Equus caballus PSMC6, Proteasome 26S subunit, ATPase 6 [A0A3Q2HJT9]

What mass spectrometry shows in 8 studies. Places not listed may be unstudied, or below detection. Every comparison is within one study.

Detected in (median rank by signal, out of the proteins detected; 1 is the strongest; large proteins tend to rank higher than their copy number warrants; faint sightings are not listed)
- myofibroblasts — no. 350 of 3200 (1 study)
- articular cartilage — no. 590 of 3000 (1 study)
- superficial digital flexor tendon — no. 1000 of 4600 (1 study)
- common digital extensor tendon — no. 930 of 3800 (1 study)
- synovial fluid — no. 400 of 670 (1 study)
- left atrium — no. 880 of 3100 (3 studies, 750 to 1200)
- right atrium — no. 1000 of 3900 (2 studies, 900 to 1100)
- deep digital flexor tendon — no. 1000 of 3900 (1 study)
- endometrium — no. 750 of 2000 (1 study)
- right ventricle — no. 1200 of 4600 (1 study)
- left ventricle — no. 1000 of 3600 (2 studies, 930 to 1100)